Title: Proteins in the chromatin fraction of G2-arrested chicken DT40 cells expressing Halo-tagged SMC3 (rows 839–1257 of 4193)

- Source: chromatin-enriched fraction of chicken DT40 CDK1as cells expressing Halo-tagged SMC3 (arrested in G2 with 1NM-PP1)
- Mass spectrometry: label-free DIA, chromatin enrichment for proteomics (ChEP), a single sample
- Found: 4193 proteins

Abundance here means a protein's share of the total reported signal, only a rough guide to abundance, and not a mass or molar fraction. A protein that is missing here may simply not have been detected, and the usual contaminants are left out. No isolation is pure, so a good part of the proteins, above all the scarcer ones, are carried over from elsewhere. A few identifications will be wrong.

PTBP2 (Polypyrimidine tract binding protein 2): 0.016%; PUM3 (Pumilio RNA binding family member 3): 0.016%; MIF (Macrophage migration inhibitory factor): 0.016%; CBR3 (carbonyl reductase (NADPH)): 0.016%; ZC3HC1 (Zinc finger C3HC-type containing 1): 0.016%; ISY1 (ISY1 splicing factor homolog): 0.016%; TBCB (CAP-Gly domain-containing protein): 0.016%; HMBS (hydroxymethylbilane synthase): 0.016%; TOP1MT (DNA topoisomerase I): 0.016%; NUP54 (Nucleoporin 54): 0.016%; JAKMIP3 (Janus kinase and microtubule interacting protein 3): 0.016%; NFRKB (Nuclear factor related to kappaB binding protein): 0.016%; NRF1 (Nuclear respiratory factor 1): 0.016%; HSPA2 (Heat shock 70kDa protein 2): 0.016%; AIRC (Multifunctional protein ADE2): 0.016%; PSMD3 (Proteasome 26S subunit, non-ATPase 3): 0.016%; ATXN2 (Ataxin 2): 0.016%; LOC419429 (Tyrosine-protein phosphatase non-receptor type): 0.016%; PAXIP1 (PAX-interacting protein 1): 0.016%; RCL1 (RNA terminal phosphate cyclase like 1): 0.016%; JMJD1C (Jumonji domain containing 1C): 0.016%; POLR2D (RNA polymerase II subunit D): 0.015%; FANCD2 (Fanconi anemia complementation group D2): 0.015%; TAF9 (Transcription initiation factor TFIID subunit 9): 0.015%; GTF2E1 (General transcription factor IIE subunit 1): 0.015%; TUBG1 (Tubulin gamma chain): 0.015%.
CKAP5 (Cytoskeleton associated protein 5): 0.015%; UCHL5 (Ubiquitin carboxyl-terminal hydrolase): 0.015%; ZMAT2 (Zinc finger matrin-type 2): 0.015%; DOHH (Deoxyhypusine hydroxylase): 0.015%; AKAP8 (A-kinase anchoring protein 8): 0.015%; CENPE (Centromere protein E): 0.015%; RAE1 (Rae1 protein homolog): 0.015%; GPATCH8 (G-patch domain containing 8): 0.015%; TP73 (Tumor protein p73): 0.015%; POLE3 (DNA polymerase epsilon subunit 3): 0.015%; TBL3 (Transducin beta like 3): 0.015%; ACSBG2 (Long-chain-fatty-acid--CoA ligase ACSBG2): 0.015%; GPKOW (G-patch domain and KOW motifs-containing protein): 0.015%; NUP35 (Nucleoporin NUP53): 0.015%; KDM6A ([histone H3]-trimethyl-L-lysine(27) demethylase): 0.015%; PARP3 (Protein mono-ADP-ribosyltransferase PARP3): 0.015%; PHF6 (PHD finger protein 6): 0.015%; RPS12 (Small ribosomal subunit protein eS12): 0.015%; POLE (DNA polymerase epsilon catalytic subunit): 0.015%; WBSCR22 (Williams-Beuren syndrome chromosome region 22): 0.015%; NIFK (Nucleolar protein interacting with the FHA domain of MKI67): 0.015%; DCAF1 (DDB1 and CUL4 associated factor 1): 0.015%; INPP5D (phosphatidylinositol-3,4,5-trisphosphate 5-phosphatase): 0.015%; SRP72 (Signal recognition particle subunit SRP72): 0.015%; PPID (peptidylprolyl isomerase): 0.015%; RPL38 (Large ribosomal subunit protein eL38): 0.015%.
EIF3G (Eukaryotic translation initiation factor 3 subunit G): 0.015%; SLU7 (Pre-mRNA-splicing factor SLU7): 0.015%; REQ (Zinc finger protein ubi-d4): 0.015%; CPSF2 (Cleavage and polyadenylation specificity factor subunit 2): 0.015%; LRWD1 (Leucine-rich repeat and WD repeat-containing protein 1): 0.015%; NXF1 (Nuclear RNA export factor 1): 0.015%; TOPBP1 (DNA topoisomerase II binding protein 1): 0.015%; THOC3 (THO complex 3): 0.014%; PPP1CB (Serine/threonine-protein phosphatase PP1-beta catalytic subunit): 0.014%; NKTR (peptidylprolyl isomerase): 0.014%; MED30 (Mediator of RNA polymerase II transcription subunit 30): 0.014%; EIF3I (Eukaryotic translation initiation factor 3 subunit I): 0.014%; POLR2E (DNA-directed RNA polymerase II subunit E): 0.014%; DDI2 (Uncharacterized protein): 0.014%; DDX19 (RNA helicase): 0.014%; FAM98B (Family with sequence similarity 98 member B): 0.014%; HSPA4 (Heat shock 70 kDa protein 4): 0.014%; POLD1 (DNA polymerase): 0.014%; TICRR (TOPBP1 interacting checkpoint and replication regulator): 0.014%; PWP2 (PWP2 small subunit processome component): 0.014%; HMGA1 (High mobility group protein HMG-I/HMG-Y): 0.014%; MEF2D (Myocyte enhancer factor 2D): 0.014%; NCBP2 (Nuclear cap-binding protein subunit 2): 0.014%; WDR82 (WD repeat-containing protein 82): 0.014%; LIMD2 (LIM domain containing 2): 0.014%; TRIP12 (E3 ubiquitin-protein ligase): 0.014%.
DNAJC7 (DnaJ heat shock protein family (Hsp40) member C7): 0.014%; DDX51 (ATP-dependent RNA helicase): 0.014%; SS18 (SS18, nBAF chromatin remodeling complex subunit): 0.014%; NELFE (Negative elongation factor E): 0.014%; ILKAP (protein-serine/threonine phosphatase): 0.014%; ABCE1 (ATP binding cassette subfamily E member 1): 0.014%; DIMT1 (rRNA adenine N(6)-methyltransferase): 0.014%; GOLGA2 (Golgin subfamily A conserved domain-containing protein): 0.014%; RSRC2 (Arginine/serine-rich coiled-coil protein 2): 0.014%; BDH1A (D-beta-hydroxybutyrate dehydrogenase, mitochondrial): 0.014%; DHFR (Dihydrofolate reductase): 0.014%; CSDE1 (Cold shock domain containing E1): 0.014%; ATR (Serine/threonine-protein kinase ATR): 0.014%; MAD2L1 (MAD2 mitotic arrest deficient-like 1 (yeast)): 0.014%; MYH10 (Myosin, heavy chain 10, non-muscle): 0.014%; RPL8 (Large ribosomal subunit protein uL2): 0.014%; GAR1 (H/ACA ribonucleoprotein complex subunit): 0.014%; EXOSC6 (Exosome component 6): 0.014%; EPRS (Glutamyl-prolyl-tRNA synthetase): 0.014%; SMARCD2 (SWI/SNF related, matrix associated, actin dependent regulator of chromatin, subfamily d, member 2): 0.014%; NSUN5 (NOP2/Sun RNA methyltransferase 5): 0.014%; CDC27 (Cell division cycle protein 27 homolog): 0.014%; THOC1 (THO complex 1): 0.014%; BZW2 (eIF5-mimic protein 1): 0.014%; ARID2 (AT-rich interaction domain 2): 0.014%; URB1 (URB1 ribosome biogenesis homolog): 0.014%.
DHX37 (Activating signal cointegrator 1 complex subunit 3): 0.014%; ETV3 (ETS variant transcription factor 3): 0.014%; PPP2CA (Serine/threonine-protein phosphatase 2A catalytic subunit alpha isoform): 0.014%; RPLP0 (Large ribosomal subunit protein uL10): 0.014%; CDC2L1 (Cell division cycle 2-like 1 (PITSLRE proteins)): 0.014%; UTP15 (U3 small nucleolar RNA-associated protein 15 homolog): 0.014%; XPO4 (Exportin-4): 0.014%; NPLOC4 (NPL4 homolog, ubiquitin recognition factor): 0.014%; NHERF1 (Na(+)/H(+) exchange regulatory cofactor NHE-RF1): 0.014%; BCL7A (B-cell CLL/lymphoma 7 protein family member A): 0.014%; SNRNP27 (U4/U6.U5 small nuclear ribonucleoprotein 27 kDa protein): 0.014%; RNF123 (RING-type E3 ubiquitin transferase): 0.014%; WDR76 (WD repeat-containing protein 76): 0.014%; TCF20 (Transcription factor 20): 0.014%; PARN (Poly(A)-specific ribonuclease PARN): 0.014%; ACTR8 (Actin-related protein 8): 0.014%; GATAD2B (GATA zinc finger domain containing 2B): 0.014%; CENPT (Centromere protein T): 0.014%; C8orf59 (Ribosomal biogenesis factor): 0.014%; LOC121108727 (THO complex 6): 0.014%; MED24 (Mediator of RNA polymerase II transcription subunit 24): 0.014%; EPB41 (Protein 4.1): 0.014%; TPD52L2 (Tumor protein D52 like 2): 0.014%; TRMT5 (tRNA (guanine(37)-N1)-methyltransferase): 0.013%; DOCK2 (Dedicator of cytokinesis 2): 0.013%; ESCO1 (Establishment of sister chromatid cohesion N-acetyltransferase 1): 0.013%.
ARCN1 (Coatomer subunit delta): 0.013%; RPL35 (Large ribosomal subunit protein uL29): 0.013%; CCNT1 (Cyclin T1): 0.013%; MED16 (Mediator of RNA polymerase II transcription subunit 16): 0.013%; ATP2A2 (Sarcoplasmic/endoplasmic reticulum calcium ATPase 2): 0.013%; PAPD5 (Terminal nucleotidyltransferase 4B): 0.013%; HNRNPLL (Heteroous nuclear ribonucleoprotein L like): 0.013%; TRMT1L (TRMT1-like protein): 0.013%; RPL23A (Ribosomal protein L23a): 0.013%; ARID1A (AT-rich interaction domain 1A): 0.013%; EZH2 (Histone-lysine N-methyltransferase EZH2): 0.013%; ENY2 (Transcription and mRNA export factor ENY2): 0.013%; CTU2 (Cytoplasmic tRNA 2-thiolation protein 2): 0.013%; CSTF1 (Cleavage stimulation factor 50 kDa subunit): 0.013%; AHSA1 (Activator of HSP90 ATPase activity 1): 0.013%; SGF29 (SAGA-associated factor 29): 0.013%; INTS13 (Integrator complex subunit 13): 0.013%; NRDE2 (NRDE-2, necessary for RNA interference, domain containing): 0.013%; INTS9 (Integrator complex subunit 9): 0.013%; NOL9 (Nucleolar protein 9): 0.013%; ATP5F1AZ (ATP synthase subunit alpha): 0.013%; SUN2 (Sad1 and UNC84 domain containing 2): 0.013%; RPL7L1 (Ribosomal protein L7 like 1): 0.013%; MAK16 (Protein MAK16 homolog): 0.013%; TUBA5 (Tubulin alpha chain): 0.013%; DDX52 (ATP-dependent RNA helicase): 0.013%.
PSMC5 (26S proteasome regulatory subunit 8): 0.013%; RNF6 (RING-type E3 ubiquitin transferase): 0.013%; SAP30BP (SAP30 binding protein): 0.013%; PCNP (PEST proteolytic signal-containing nuclear protein): 0.013%; NOB1 (RNA-binding protein NOB1): 0.013%; CELF1 (CUGBP Elav-like family member 1): 0.013%; CACYBP (Calcyclin-binding protein): 0.013%; CDK12 (Cyclin-dependent kinase 12): 0.013%; SRM (Spermidine synthase): 0.013%; TPI1 (Triosephosphate isomerase): 0.013%; DCPS (m7GpppX diphosphatase): 0.013%; NUP188 (Nucleoporin NUP188): 0.013%; ACACA (acetyl-CoA carboxylase): 0.013%; OGDHL (oxoglutarate dehydrogenase (succinyl-transferring)): 0.013%; FXR1 (FMR1 autosomal homolog 1): 0.013%; NOL10 (Nucleolar protein 10): 0.013%; HDAC3 (Histone deacetylase 3): 0.013%; CNTRL (Centriolin): 0.013%; TMCO7 (Transport and golgi organization 6 homolog): 0.013%; ARID4B (AT-rich interaction domain 4B): 0.013%; RPS19BP1 (Active regulator of SIRT1): 0.013%; BRD7 (Bromodomain containing 7): 0.013%; DCAF13 (DDB1- and CUL4-associated factor 13): 0.013%; GALE (UDP-glucose 4-epimerase): 0.013%; MTA3 (Metastasis associated 1 family member 3): 0.013%; FADD (Fas associated via death domain): 0.013%.
DNA2 (DNA replication ATP-dependent helicase/nuclease): 0.013%; OIP5 (Opa interacting protein 5): 0.013%; GSE1 (Gse1 coiled-coil protein): 0.013%; PPP1R8 (Protein phosphatase 1 regulatory subunit 8): 0.013%; WDR70 (WD repeat-containing protein 70): 0.013%; TFEB (Transcription factor EB): 0.013%; TAF5 (TATA-box binding protein associated factor 5): 0.013%; KANSL2 (KAT8 regulatory NSL complex subunit 2): 0.013%; NSMCE1 (Non-structural maintenance of chromosomes element 1 homolog): 0.013%; MVK (Mevalonate kinase): 0.013%; SET (SET nuclear proto-onco): 0.013%; RRM1 (Ribonucleoside-diphosphate reductase): 0.012%; TRAPPC3 (Trafficking protein particle complex subunit 3): 0.012%; ENOPH1 (Enolase-phosphatase E1): 0.012%; ADA (Adenosine deaminase): 0.012%; OSTF1 (Osteoclast-stimulating factor 1): 0.012%; SURF6 (Surfeit 6): 0.012%; UTP3 (UTP3 small subunit processome component): 0.012%; ZMYM4 (Zinc finger MYM-type containing 4): 0.012%; ASF1 (Histone chaperone ASF1): 0.012%; LOC100857358 (DNA helicase): 0.012%; JMJD6 (Arginine demethylase and lysine hydroxylase): 0.012%; NMD3 (60S ribosomal export protein NMD3): 0.012%; AuroraB: 0.012%; EXO1 (Exonuclease 1): 0.012%; ZBTB11 (Zinc finger and BTB domain containing 11): 0.012%.
WDR37 (WD repeat-containing protein 37): 0.012%; CTPS1 (CTP synthase): 0.012%; SEC31B (SEC31 homolog B, COPII coat complex component): 0.012%; PSMA1 (Proteasome subunit alpha type): 0.012%; MTBP (MDM2 binding protein): 0.012%; TTC27 (Tetratricopeptide repeat protein 27): 0.012%; KDM3B (Lysine-specific demethylase): 0.012%; RBMX2 (RNA binding motif protein, X-linked 2): 0.012%; RAB11A (Ras-related protein Rab-11A): 0.012%; EDC4 (Enhancer of mRNA-decapping protein 4): 0.012%; GTF3C1 (General transcription factor IIIC subunit 1): 0.012%; KIF5B (Kinesin-like protein): 0.012%; SERBP1 (SERPINE1 mRNA binding protein 1): 0.012%; EMG1 (EMG1, N1-specific pseudouridine methyltransferase): 0.012%; MPHOSPH8 (M-phase phosphoprotein 8): 0.012%; CDV3 (Protein CDV3 homolog): 0.012%; CHAF1B (Chromatin assembly factor 1 subunit B): 0.012%; RBM17 (Splicing factor 45): 0.012%; TLE3 (TLE family member 3, transcriptional corepressor): 0.012%; SFSWAP (Splicing factor SWAP): 0.012%; MIA3 (MIA family member 3, ER export factor): 0.012%; TP53BP1 (Tumor protein p53 binding protein 1): 0.012%; VPS4B (vesicle-fusing ATPase): 0.012%; KIAA1429 (Vir like m6A methyltransferase associated): 0.012%; HTATSF1 (HIV-1 Tat specific factor 1): 0.012%; EIF1AX (Eukaryotic translation initiation factor 4C): 0.012%.
CGGBP1 (CGG triplet repeat binding protein 1): 0.012%; XPOT (Exportin-T): 0.012%; CSTF3 (Cleavage stimulation factor subunit 3): 0.012%; ZFR2 (Zinc finger RNA-binding protein): 0.012%; ZNF395 (Zinc finger protein 395): 0.012%; PGLS (6-phosphogluconolactonase): 0.012%; ARHGAP45 (Rho GTPase activating protein 45): 0.012%; STRN3 (Striatin 3): 0.012%; ACTR5 (Actin-related protein 5): 0.012%; NCAPD2 (Condensin complex subunit 1): 0.012%; YWHAE (14-3-3 protein epsilon): 0.012%; STAG1 (Cohesin subunit SA): 0.012%; EIF4G1 (Eukaryotic translation initiation factor 4 gamma 1): 0.012%; GATD3AL1 (Putative glutamine amidotransferase like class 1 domain containing 3A-like1): 0.012%; GLE1 (mRNA export factor GLE1): 0.012%; UTP11 (U3 small nucleolar RNA-associated protein 11): 0.012%; ACTB (Actin, beta): 0.012%; RECQL5 (DNA helicase): 0.012%; R3HCC1 (R3H domain and coiled-coil containing 1): 0.012%; CFDP1 (Craniofacial development protein 1): 0.012%; CDKN2AIP (CDKN2A interacting protein): 0.012%; CAND1 (Cullin-associated NEDD8-dissociated protein 1): 0.012%; SUPT4H1 (Transcription elongation factor SPT4): 0.012%; EDF1 (Endothelial differentiation-related factor 1 homolog): 0.012%; EIF3B (Eukaryotic translation initiation factor 3 subunit B): 0.012%; RIOX1 (Ribosomal oxygenase 1): 0.012%.
RPP38 (Ribonuclease P/MRP subunit p38): 0.012%; BCL11A (B-cell CLL/lymphoma 11A): 0.012%; G3BP1 (G3BP stress granule assembly factor 1): 0.012%; ASPSCR1 (ASPSCR1, UBX domain containing tether for SLC2A4): 0.012%; FH (Fumarate hydratase, mitochondrial): 0.012%; P20763 (Ig lambda chain C region): 0.012%; BAAT (Bile acid-CoA:amino acid N-acyltransferase): 0.012%; ACTN1 (Alpha-actinin-1): 0.012%; SSU72 (RNA polymerase II subunit A C-terminal domain phosphatase SSU72): 0.012%; EEF1D (Elongation factor 1-delta): 0.012%; ADNP (Activity dependent neuroprotector homeobox): 0.012%; MELK (Maternal embryonic leucine zipper kinase): 0.012%; SMC5 (Structural maintenance of chromosomes protein 5): 0.011%; DGCR8 (DGCR8, microprocessor complex subunit): 0.011%; CDC6 (Cell division control protein): 0.011%; BCAS2 (Pre-mRNA-splicing factor SPF27): 0.011%; UBQLN4 (Ubiquilin 4): 0.011%; ZC3H7A (Zinc finger CCCH-type containing 7A): 0.011%; LMAN1L (Lectin, mannose binding 1 like): 0.011%; PPP4R3A (SMEK homolog 1): 0.011%; ASH2L (ASH2 like histone lysine methyltransferase complex subunit): 0.011%; CRYZ (Crystallin zeta): 0.011%; AKR7A2 (Aldo-keto reductase family 7 like (gene/pseudogene)): 0.011%; MIS18A (Protein Mis18-alpha): 0.011%; DDX6 (Probable ATP-dependent RNA helicase DDX6): 0.011%; MGMT (Methylated-DNA--protein-cysteine methyltransferase): 0.011%.
PAF1 (RNA polymerase II-associated factor 1 homolog): 0.011%; RAD54L (RAD54-like (S. cerevisiae)): 0.011%; IMPA1 (Inositol-1-monophosphatase): 0.011%; ZBTB10 (Zinc finger and BTB domain containing 10): 0.011%; ZNF292 (Zinc finger protein 292): 0.011%; FBXW11 (F-box and WD repeat domain containing 11): 0.011%; POLDIP3 (DNA polymerase delta interacting protein 3): 0.011%; PTPN2 (Tyrosine-protein phosphatase non-receptor type): 0.011%; CMPK (UMP-CMP kinase): 0.011%; POP1 (POP1 homolog, ribonuclease P/MRP subunit): 0.011%; TOMM34 (Mitochondrial import receptor subunit TOM34): 0.011%; GNL2 (Nucleolar GTP-binding protein 2): 0.011%; LRPPRC (Leucine rich pentatricopeptide repeat containing): 0.011%; TMEM223 (Ribonuclease H2 subunit C): 0.011%; MDH2 (Malate dehydrogenase): 0.011%; HMCES (Abasic site processing protein HMCES): 0.011%; PHF2 (PHD finger protein 2): 0.011%; CIAPIN1 (Anamorsin): 0.011%; KDM1A (Lysine-specific histone demethylase): 0.011%; SRSF5 (Serine and arginine rich splicing factor 5): 0.011%; RFTN1 (Raftlin): 0.011%; GCLM (GCS light chain): 0.011%; IMMT (MICOS complex subunit MIC60): 0.011%; ING5 (Inhibitor of growth protein): 0.011%; EIF6 (Eukaryotic translation initiation factor 6): 0.011%; RBM7 (RNA binding motif protein 7): 0.011%.
ST13 (Hsc70-interacting protein): 0.011%; USF1 (Upstream stimulatory factor 1): 0.011%; TNPO3 (Transportin 3): 0.011%; PPP4R1 (Protein phosphatase 4 regulatory subunit 1): 0.011%; NUDC (Nuclear migration protein nudC): 0.011%; SEC61B (Sec61 translocon beta subunit): 0.011%; GPALPP1 (GPALPP motifs containing 1): 0.011%; CHAF1A (Chromatin assembly factor 1 subunit A): 0.011%; UBR4 (Ubiquitin protein ligase E3 component n-recognin 4): 0.011%; TJAP1 (Tight junction-associated protein 1 domain-containing protein): 0.011%; SMNDC1 (Survival of motor neuron-related-splicing factor 30): 0.011%; SP3 (Transcription factor Sp3): 0.011%; NOC3L (Nucleolar complex protein 3 homolog): 0.011%; SUDS3 (SDS3 homolog, SIN3A corepressor complex component): 0.011%; EZR (Ezrin): 0.011%; KDM5A ([histone H3]-trimethyl-L-lysine(4) demethylase): 0.011%; TXNRD3 (thioredoxin-disulfide reductase): 0.011%; ACAT2 (Acetyl-CoA acetyltransferase 2): 0.011%; MBD2 (Methyl-CpG-binding domain protein 2): 0.011%; ELOB (Elongin B): 0.011%; MECP2 (Methyl-CpG binding protein 2): 0.011%; COPG1 (Coatomer subunit gamma): 0.011%; CLP1 (Polyribonucleotide 5'-hydroxyl-kinase Clp1): 0.011%; CWF19L1 (Inhibitor of nuclear factor kappa-B kinase subunit alpha): 0.011%; PSMD13 (26S proteasome non-ATPase regulatory subunit 13): 0.011%; ZNF451 (Zinc finger protein 451): 0.011%.
CAP1 (Adenylyl cyclase-associated protein): 0.011%; PSMD7 (Proteasome 26S subunit, non-ATPase 7): 0.011%; PSMC1 (Proteasome 26S subunit, ATPase 1): 0.011%; DHX35 (RNA helicase): 0.011%; MED1 (Mediator of RNA polymerase II transcription subunit 1): 0.011%; PWP1 (PWP1 homolog, endonuclein): 0.011%; FAM192A (Family with sequence similarity 192 member A): 0.011%; CDCA7L (Cell division cycle associated 7 like): 0.011%; GTF2F2 (General transcription factor IIF subunit 2): 0.011%; AKR1B1 (Aldo-keto reductase family 1 member B1): 0.011%; CLASP2 (Cytoplasmic linker associated protein 2): 0.011%; DOCK8 (Dedicator of cytokinesis 8): 0.011%; HEATR3 (HEAT repeat containing 3): 0.011%; CWC22 (Pre-mRNA-splicing factor CWC22 homolog): 0.011%; PRMT5 (Protein arginine N-methyltransferase 5): 0.011%; GART (Trifunctional purine biosynthetic protein adenosine-3): 0.011%; GOLGB1 (Golgin B1): 0.011%; BRPF1 (Bromodomain and PHD finger containing 1): 0.011%; UBE2O (Ubiquitin conjugating enzyme E2 O): 0.011%; RPL36A (Large ribosomal subunit protein eL42): 0.011%; WDR1 (WD repeat-containing protein 1): 0.011%; CDK5RAP3 (CDK5 regulatory subunit associated protein 3): 0.011%; MYO1G (Unconventional myosin-Ig): 0.011%; POLR2C (RNA polymerase II subunit C): 0.011%; A0A8V0Z2L1 (Small acidic protein-like domain-containing protein): 0.011%; WDR33 (WD repeat domain 33): 0.011%.
DOK2 (Docking protein 2): 0.011%; UBN2 (Ubinuclein 2): 0.011%; UGDH (UDP-glucose 6-dehydrogenase): 0.011%; ARGLU1 (Arginine and glutamate-rich protein 1): 0.011%; C1QBP (Complement component 1 Q subcomponent-binding protein, mitochondrial): 0.011%; LOC427439 (Nipped-B protein): 0.011%; BUD31 (Protein BUD31 homolog): 0.011%; PAPSS1 (3'-phosphoadenosine 5'-phosphosulfate synthase 1): 0.011%; REL (Proto-oncogene c-Rel): 0.011%; VPS35 (Vacuolar protein sorting-associated protein 35): 0.011%; CHST4 (Lysine--tRNA ligase): 0.011%; SLC4A1AP (Solute carrier family 4 member 1 adaptor protein): 0.011%; TFIP11 (Tuftelin-interacting protein 11): 0.011%; PCF11 (PCF11 cleavage and polyadenylation factor subunit): 0.011%; WDR18 (WD repeat domain 18): 0.011%; CASP3 (Caspase-3): 0.011%; CPNE1 (Copine 1): 0.011%; BIRC5 (Baculoviral IAP repeat containing 5): 0.011%; CPSF4 (Cleavage and polyadenylation specificity factor subunit 4): 0.011%; PSMD11 (26S proteasome non-ATPase regulatory subunit 11): 0.011%; EPB41L2 (Erythrocyte membrane protein band 4.1 like 2): 0.011%; NUF2 (NUF2, NDC80 kinetochore complex component): 0.011%; RSL24D1 (Probable ribosome biogenesis protein RLP24): 0.011%; ARHGDIA (Rho GDP-dissociation inhibitor 1): 0.011%; CHD1 (DNA helicase): 0.01%; MTF2 (Metal response element binding transcription factor 2): 0.01%.
PFKP (ATP-dependent 6-phosphofructokinase): 0.01%; MED23 (Mediator of RNA polymerase II transcription subunit 23): 0.01%; LOC121106916 (Death domain-associated protein 6): 0.01%; NCAPH (Condensin complex subunit 2): 0.01%; SPAG5 (Sperm-associated antigen 5): 0.01%; TRIP13 (Pachytene checkpoint protein 2 homolog): 0.01%; RTFDC1 (Replication termination factor 2): 0.01%; USP28 (Ubiquitin carboxyl-terminal hydrolase 28): 0.01%; SMARCD1 (SWI/SNF related, matrix associated, actin dependent regulator of chromatin, subfamily d, member 1): 0.01%; GOSR1 (Golgi SNAP receptor complex member 1): 0.01%; STAT3 (Signal transducer and activator of transcription 3): 0.01%; TAF1 (Transcription initiation factor TFIID subunit): 0.01%; CIT (Citron Rho-interacting kinase): 0.01%; CUL3 (Cullin 3): 0.01%; LOC419074 (F-box/WD repeat-containing protein 7): 0.01%; STRBP (Spermatid perinuclear RNA-binding protein): 0.01%; LOC101749378 (Rho GTPase activating protein 30): 0.01%; PRCC (Proline rich mitotic checkpoint control factor): 0.01%; GTF2E2 (Transcription initiation factor IIE subunit beta): 0.01%; ELL (Elongation factor for RNA polymerase II): 0.01%; HECTD1 (E3 ubiquitin-protein ligase): 0.01%; VAV3 (Vav 3 guanine nucleotide exchange factor): 0.01%; NAPA (NSF attachment protein alpha): 0.01%; MDH1 (Malate dehydrogenase, cytoplasmic): 0.01%; FARSA (Phenylalanine--tRNA ligase alpha subunit): 0.01%; DOK3 (Docking protein 3): 0.01%.
MAU2 (MAU2 chromatid cohesion factor homolog): 0.01%; UBA2 (SUMO-activating enzyme subunit 2): 0.01%; FMO4 (Proline rich coiled-coil 2C): 0.01%.